Glycine max LOC100786898, Heat shock 70 kDa protein 17

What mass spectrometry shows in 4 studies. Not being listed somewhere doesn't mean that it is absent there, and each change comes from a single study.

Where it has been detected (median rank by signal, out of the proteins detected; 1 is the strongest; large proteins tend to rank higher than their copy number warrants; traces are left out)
* seed | #360 of 3500 (1 study)
* root | #670 of 5500 (1 study)
* leaf | #1700 of 7200 (1 study)
* alternative protein food | #1600 of 4300 (1 study)